**CC4 (LD36501p) in Drosophila melanogaster**

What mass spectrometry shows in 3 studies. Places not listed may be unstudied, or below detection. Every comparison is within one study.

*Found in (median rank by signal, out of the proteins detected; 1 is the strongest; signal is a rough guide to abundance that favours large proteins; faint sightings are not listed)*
- prepupa | rank 2200 of 6900 (1 study)

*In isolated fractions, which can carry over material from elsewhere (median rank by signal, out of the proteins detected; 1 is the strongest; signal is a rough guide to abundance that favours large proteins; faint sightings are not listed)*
- Kc167 cells, nucleus | rank 380 of 3600 (1 study)

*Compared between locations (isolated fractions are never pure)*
- jump muscle vs flight muscle [Drosophila melanogaster]: 2.1× higher (n=2)